## SM 36:3;O3

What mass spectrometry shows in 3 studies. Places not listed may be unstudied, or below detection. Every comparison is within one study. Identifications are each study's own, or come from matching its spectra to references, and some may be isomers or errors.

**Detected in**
- blood (Homo sapiens) — 1 study
- ear skin (Mus musculus) — 1 study
- lung (Mus musculus) — 1 study